# Metabolism of cobalamin associated B (Mmab) in Rattus norvegicus

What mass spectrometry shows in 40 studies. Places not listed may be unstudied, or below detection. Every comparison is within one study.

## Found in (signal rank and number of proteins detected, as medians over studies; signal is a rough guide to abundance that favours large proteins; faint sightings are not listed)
* atrial cardiomyocytes | no. 1400 of 4400 (1 study)
* left ventricle | no. 1600 of 5400 (1 study)
* right ventricle | no. 1700 of 5300 (1 study)
* heart | no. 1700 of 4300 (8 studies, middle half 1200 to 1900)
* liver | no. 1900 of 3900 (6 studies, 1500 to 3400)
* right atrium | no. 2300 of 5700 (1 study)
* heart left ventricle | no. 1800 of 3300 (4 studies, 1100 to 2100)
* left atrium | no. 2500 of 5600 (1 study)
* cortical neurons | no. 2000 of 3300 (2 studies, 1400 to 2600)
* R28 cells | no. 2300 of 4200 (1 study)
* spinal cord | no. 3000 of 6700 (2 studies, 2400 to 3600)
* prostate | no. 2400 of 3900 (1 study)
* kidney tubules | no. 3100 of 5900 (1 study)
* hippocampus | no. 3300 of 6400 (4 studies, 2500 to 5700)
* cerebral cortex | no. 2700 of 3900 (1 study)
* trigeminal ganglion | no. 3100 of 4800 (1 study)
* submandibular gland | no. 3000 of 4700 (1 study)
* medial amygdala | no. 3000 of 4500 (1 study)
* frontal cortex | no. 3700 of 6700 (1 study)
* glomerulus | no. 3500 of 6200 (1 study)
* INS-1E cells | no. 4600 of 10000 (1 study)
* cultured neuronal cells | no. 3900 of 6300 (1 study)
* bone marrow mesenchymal stromal cells | no. 4900 of 7300 (1 study)

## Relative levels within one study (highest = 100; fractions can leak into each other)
* left ventricle 100, right ventricle 94, right atrium 53, left atrium 37
* fractions of INS-1E cells: membranes 100, whole 65, nucleus 16

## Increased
* angiotumoroids of primary rat breast tumor cells co-cultured with adipose-derived microvascular fragments in low-attachment culture vs spheroids of rat adipose-derived microvascular fragments grown in low-attachment culture; angiotumoroid (tumor cells plus microvascular fragments) vs microvascular fragment spheroid: 3.2× (n=4)
* membrane-enriched fraction of rat L6 myoblast cell line differentiated into myotubes; 3 days of differentiation vs undifferentiated myoblasts: 1.4× (n=3)
* membrane-enriched fraction of rat L6 myoblast cell line differentiated into myotubes; 7-day myotubes vs undifferentiated myoblasts: 2.1× (n=3)

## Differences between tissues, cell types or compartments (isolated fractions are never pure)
* Rattus norvegicus INS-1E cells; nucleus vs total lysate: 4.2× lower (n=3)
* heart tissue of rats; left atrium vs left ventricle: 2.5× lower (n=3)
* heart tissue of rats; right atrium vs right ventricle: 1.8× lower (n=3)